== Adam1a – Disintegrin and metalloproteinase domain-containing protein 1a in Mus musculus ==

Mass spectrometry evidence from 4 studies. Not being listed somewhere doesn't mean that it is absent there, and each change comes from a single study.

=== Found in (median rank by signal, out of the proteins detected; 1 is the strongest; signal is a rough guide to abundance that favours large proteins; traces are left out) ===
- testis | #3500 of 6400 (2 studies, 2600 to 4400)

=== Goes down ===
- Mov10l1 conditional knockout vs littermate control, in testes of adult mice: quantified only in Control (n=5)
- NHWD870 (4 mg/kg, 3 weeks) vs untreated, in testis of six-week-old male C57 mice: 1.4× (n=3)